Title: PP_5039 (DUF924 domain-containing protein) in Pseudomonas putida [Q88CZ0]

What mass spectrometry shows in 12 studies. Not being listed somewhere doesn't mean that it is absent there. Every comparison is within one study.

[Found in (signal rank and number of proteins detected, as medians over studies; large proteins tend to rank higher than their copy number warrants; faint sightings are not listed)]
• cultured cells; #1100 of 2100 (12 studies, middle half 1000 to 1200)

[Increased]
• Pseudomonas putida KT2440 engineered strain 2595; 48 h vs 8 h in deepwell plates: 1.5x (n=3)
• Pseudomonas putida KT2440 CRISPRi strains engineered for isoprenol production; CRISPRi PP_0368+PP_0751+PP_0812 vs control strain: 1.6x (n=3)
• Pseudomonas putida KT2440 CRISPRi strains engineered for isoprenol production; CRISPRi PP_0368+PP_0751+PP_4189 vs control strain: 1.8x (n=3)
• Pseudomonas putida KT2440 CRISPRi strains engineered for isoprenol production; CRISPRi PP_0368+PP_0812+PP_0814 vs control strain: 1.6x (n=3)
• Pseudomonas putida KT2440 CRISPRi strains engineered for isoprenol production; CRISPRi PP_0751+PP_0814+PP_4189 vs control strain: 1.6x (n=3); this study has 2 more such comparisons